== S100A11, Protein S100 in Macaca mulatta ==

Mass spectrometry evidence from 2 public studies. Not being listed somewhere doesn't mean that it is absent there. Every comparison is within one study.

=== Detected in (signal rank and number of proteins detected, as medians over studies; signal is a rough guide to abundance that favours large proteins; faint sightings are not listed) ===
- skin of back: #160 of 5300 (1 study)
- lung: #280 of 6200 (1 study)
- aortic arch: #270 of 4800 (1 study)
- thymus: #360 of 6800 (1 study)
- carotid artery: #340 of 4500 (1 study)
- spleen: #450 of 6400 (1 study)
- uterus: #450 of 4800 (1 study)
- femoral artery: #440 of 3500 (1 study)
- thyroid gland: #700 of 5000 (1 study)
- ileocecum: #820 of 5300 (1 study)
- kidney: #900 of 5900 (1 study)
- adrenal gland: #1200 of 7100 (1 study)
- seminal plasma: #1100 of 1600 (1 study)
- hypothalamus: #4000 of 6100 (1 study)